## SWI/SNF chromatin-remodeling complex subunit SWI1 (SWI1) in Saccharomyces cerevisiae

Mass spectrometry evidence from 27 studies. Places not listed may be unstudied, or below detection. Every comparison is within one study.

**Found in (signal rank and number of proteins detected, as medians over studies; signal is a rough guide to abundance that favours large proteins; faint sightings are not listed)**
* cultured cells	rank 2300 of 3900 (25 studies, middle half 2000 to 2500)

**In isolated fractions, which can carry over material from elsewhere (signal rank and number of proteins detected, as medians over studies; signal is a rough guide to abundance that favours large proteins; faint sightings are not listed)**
* cultured cells, chromatin	rank 220 of 4600 (1 study)

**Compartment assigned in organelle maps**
* nucleus	yeast cells